# Homo sapiens VRTN (Vertnin) [Q9H8Y1]

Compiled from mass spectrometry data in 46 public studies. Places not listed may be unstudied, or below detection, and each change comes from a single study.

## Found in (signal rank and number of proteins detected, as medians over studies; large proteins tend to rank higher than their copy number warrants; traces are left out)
- iPSC-derived cardiomyocyte differentiation culture | rank 770 of 4400 (1 study)
- embryonic stem cells | rank 1200 of 7100 (6 studies, 720 to 5400)
- induced pluripotent stem cells | rank 1200 of 7300 (17 studies, middle half 900 to 1900)
- iPSC-derived cardiomyocytes | rank 1600 of 8600 (2 studies, 1600 to 1700)
- pluripotent stem cells | rank 1400 of 5600 (1 study)
- iPS cells | rank 1100 of 3400 (5 studies, 910 to 1100)
- H9 embryonic stem cells | rank 1600 of 4600 (1 study)
- stem cell-derived cerebral organoids | rank 1800 of 5600 (1 study)
- iPSC-derived cardiac cells | rank 2100 of 6800 (1 study)
- ChiPS4 cells | rank 1600 of 3900 (1 study)
- embryoid bodies | rank 2300 of 4700 (1 study)
- NT2-D1 cells | rank 2800 of 4800 (1 study)
- hESC-derived organoids | rank 3500 of 7200 (1 study)
- foreskin fibroblasts | rank 3900 of 9000 (1 study)
- iPSC-derived neurons | rank 4500 of 6900 (3 studies, 1200 to 4600)
- trophectoderm-like cells | rank 5300 of 8600 (1 study)

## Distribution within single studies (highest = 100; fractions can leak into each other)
- embryonic stem cells 100, embryoid bodies 41, foreskin fibroblasts 28
- embryonic stem cells 100, foreskin fibroblasts 32, embryoid bodies 32
- induced pluripotent stem cells 100

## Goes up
- human induced pluripotent stem cells 201B7 vs human dermal fibroblasts HDF1388 in culture; iPSC 201B7 vs parental dermal fibroblasts: quantified only in iPSC (n=3)
- pancreatic cells differentiated in vitro from human embryonic stem cell line HUES8; day 59 duct-like organoids vs day 13 pancreatic progenitors: 2.5-fold (n=3)

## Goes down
- 10-week cortical organoids differentiated from human induced pluripotent stem cells vs human induced pluripotent stem cells (UCLiOO017-A-1 line); cortical organoids (IDMA medium) vs undifferentiated iPSCs: quantified only in iPSC (n=3)
- embryoid bodies differentiated from human hi12 iPSCs vs human hi12 induced pluripotent stem cells; embryoid bodies vs iPSCs: 2.2-fold (n=3)
- embryoid bodies differentiated from human H9 embryonic stem cells vs human H9 embryonic stem cells; embryoid body differentiation vs undifferentiated stem cells: 2.5-fold (n=3)
- embryoid bodies differentiated from human HS980 embryonic stem cells vs human HS980 embryonic stem cells; embryoid body differentiation vs undifferentiated stem cells: 3.2-fold (n=3)
- induced hepatocytes differentiated from human iPSCs in culture vs human induced pluripotent stem cells; induced hepatocytes vs iPSCs, both control: 2-fold (n=5)
- human hiPSC-derived Ngn2-induced neurons vs human hiPSCs; Ngn2-induced neurons (18 days) vs hiPSCs: 12-fold (n=2)
- H9 human embryonic stem cells differentiating into induced neurons by NGN2 induction; day 1 vs day 0 of neuronal differentiation: 3.2-fold (n=2)
- H9 human embryonic stem cells differentiating into induced neurons by NGN2 induction; day 2 vs day 0 of neuronal differentiation: 12-fold (n=2)
- H9 human embryonic stem cells differentiating into induced neurons by NGN2 induction; day 4 vs day 0 of neuronal differentiation: 41-fold (n=2)
- H9 human embryonic stem cells differentiating into induced neurons by NGN2 induction; day 6 vs day 0 of neuronal differentiation: 56-fold (n=2); this study has 3 more such comparisons
- human iPSC-derived NGN2-induced glial-free excitatory neurons (igNeurons) differentiated from iPSCs; 9 days of differentiation vs undifferentiated iPSCs: 17-fold (n=3)
- human iPSC-derived NGN2-induced glial-free excitatory neurons (igNeurons) differentiated from iPSCs; day 40 neurons vs undifferentiated iPSCs: quantified only in iPSC day 0 (n=3)
- human iPSC-derived cells carrying doxycycline-inducible NGN2, cultured feeder-free; day 7 of neuronal induction vs undifferentiated iPSCs: quantified only in iPSC (n=3)
- human iPSC-derived cells carrying doxycycline-inducible NGN2, cultured feeder-free; day 14 of neuronal induction vs undifferentiated iPSCs: 28-fold (n=3)
- human iPSC-derived cardiomyocytes; day 60 vs day 5 of maturation, wild type: 6.8-fold (n=3)
- human iPSC-derived cardiomyocytes; day 60 vs day 5 of maturation, cTnC D65A mutant: 5.4-fold (n=3)
- human induced pluripotent stem cells differentiated into keratinocytes in culture; day 17 of differentiation vs day 0: quantified only in Day 0 (n=5)
- human KOLF2.1J iPSCs differentiated into neurons in culture; day 3 of neuronal differentiation vs undifferentiated iPSCs: 10-fold (n=5)
- human KOLF2.1J iPSCs differentiated into neurons in culture; day 7 of neuronal differentiation vs undifferentiated iPSCs: 20-fold (n=5)
- human KOLF2.1J iPSCs differentiated into neurons in culture; day 10 of neuronal differentiation vs undifferentiated iPSCs: 27-fold (n=5)
- human KOLF2.1J iPSCs differentiated into neurons in culture; day 14 of neuronal differentiation vs undifferentiated iPSCs: 31-fold (n=5); this study has 2 more such comparisons
- human NGN3-inducible iPSC-derived neurons (NGN3m line) differentiated in culture; day 1 vs day 0 of doxycycline-induced NGN3 differentiation: 8.9-fold (n=3)
- human NGN3-inducible iPSC-derived neurons (NGN3m line) differentiated in culture; day 3 vs day 0 of doxycycline-induced NGN3 differentiation: quantified only in Day 0 (n=3)
- human NGN3-inducible iPSC-derived neurons (NGN3m line) differentiated in culture; day 5 vs day 0 of doxycycline-induced NGN3 differentiation: quantified only in Day 0 (n=3)
- human Ff-I01 iPSCs differentiated into hepatocyte-like cells in 2D culture; day 4 of differentiation vs day 0 iPSCs: 1.4-fold (n=2)
- human Ff-I01 iPSCs differentiated into hepatocyte-like cells in 2D culture; day 7 of differentiation vs day 0 iPSCs: 1.7-fold (n=3)
- human Ff-I01 iPSCs differentiated into hepatocyte-like cells in 2D culture; day 9 of differentiation vs day 0 iPSCs: 3.4-fold (n=3)
- human Ff-I01 iPSCs differentiated into hepatocyte-like cells in 2D culture; day 11 of differentiation vs day 0 iPSCs: 9-fold (n=3); this study has 3 more such comparisons
- 3D neural stem cell spheroids derived from human SBAD2 iPSCs by neural induction vs human SBAD2 induced pluripotent stem cells; day 21 neural stem cells vs day 0 iPSCs: quantified only in hiPSC D0 (n=5)
- human pluripotent stem cells differentiating into cerebral organoids; 4 days vs 0 min of differentiation: 1.9-fold (n=4)
- human pluripotent stem cells differentiating into cerebral organoids; 8 days vs 0 min of differentiation: 2.5-fold (n=4)
- human naive pluripotent stem cells differentiated in 2D culture toward trophectoderm; 2% DMSO vs N2B27 medium without DMSO: 6.5-fold

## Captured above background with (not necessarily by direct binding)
- anti-FLAG pull-downs from nuclear extract of human induced pluripotent stem cells; MBD3-3xFLAG pull-down vs untagged control pull-down: 44-fold (n=3)
- anti-GATA4 pull-downs from nuclear extracts of human iPSC-derived cardiac progenitors; anti-GATA4 pull-down from wild-type vs GATA4-knockout cells: quantified only in wild type (n=3)

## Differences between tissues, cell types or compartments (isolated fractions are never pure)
- Homo sapiens; foreskin fibroblasts vs H9 embryonic stem cells: 3.6-fold lower (n=3)
- Homo sapiens; foreskin fibroblasts vs HS980 embryonic stem cells: 3.1-fold lower (n=3)
- Homo sapiens; HUVECs vs iPSCs: quantified only in iPSC (n=3)
- Homo sapiens; hiPS cells vs HEK293 cells, both carrying inducible KRAB-dCas9: 180-fold higher (n=3)
- human neural stem cells; nucleus vs whole cell input: 2.5-fold higher (n=4)

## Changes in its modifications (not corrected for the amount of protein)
- S303 phosphorylation (Q9H8Y1): human pluripotent stem cells differentiating into cerebral organoids; 1 day vs 0 min of differentiation: 1.4-fold lower (n=4)
- S303 phosphorylation (Q9H8Y1): human pluripotent stem cells differentiating into cerebral organoids; 4 days vs 0 min of differentiation: 3-fold lower (n=4)
- S303 phosphorylation (Q9H8Y1): human pluripotent stem cells differentiating into cerebral organoids; 8 days vs 0 min of differentiation: 4.8-fold lower (n=4)